# Arabidopsis thaliana SAL1, 3'(2'),5'-bisphosphate nucleotidase 1 [Q42546]

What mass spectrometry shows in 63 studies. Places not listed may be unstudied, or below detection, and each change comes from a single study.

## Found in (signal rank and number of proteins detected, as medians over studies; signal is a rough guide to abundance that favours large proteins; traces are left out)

* leaf epidermis (Arabidopsis thaliana with Fusarium graminearum)	#680 of 3600 (1 study)
* leaf epidermis	#810 of 3700 (1 study)
* leaf	#760 of 2600 (14 studies, middle half 680 to 880)
* whole plant	#1000 of 4600 (5 studies, 780 to 2200)
* seedling	#1000 of 3900 (20 studies, middle half 780 to 1100)
* root	#1200 of 4800 (7 studies, 390 to 2700)
* shoot	#1200 of 4100 (6 studies, 320 to 2500)
* rosette	#1000 of 3100 (4 studies, 740 to 1400)
* seedling (Arabidopsis thaliana with Actinacidiphila cocklensis)	#1100 of 2400 (1 study)
* seedling (Arabidopsis thaliana with Actinacidiphila bryophytorum)	#1200 of 2400 (1 study)
* cell suspension culture	#1800 of 4800 (1 study)
* seed	#2600 of 7800 (1 study)
* cultured cells	#2000 of 3500 (3 studies, 1500 to 2400)
* dry seed	#1900 of 2800 (1 study)

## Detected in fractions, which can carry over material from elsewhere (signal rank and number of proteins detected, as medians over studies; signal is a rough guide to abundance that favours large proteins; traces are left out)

* hypocotyl, cytosol	#350 of 2900 (1 study)
* seedling, heat-stable proteome	#190 of 650 (1 study)
* cotyledon, soluble fraction	#390 of 1800 (1 study)
* cell suspension culture, soluble fraction	#770 of 6000 (1 study)

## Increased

* cold acclimation vs non-acclimated — apoplastic cell wall-associated proteins extracted with CaCl2 from rosettes of Arabidopsis thaliana accession Col-0 — 1.8-fold (n=4)
* 48 h vs 26 h after imbibition — seeds of Arabidopsis thaliana Col-0 — 15-fold (n=3)

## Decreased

* cold (5 °C, 7 days) in the dark vs 20 °C at standard light, both with dexamethasone — leaves of hydroponically grown Arabidopsis thaliana Col-0 wild-type plants — 2.9-fold
* 72 h vs 48 h after imbibition — seeds of Arabidopsis thaliana Col-0 — 2.7-fold (n=3)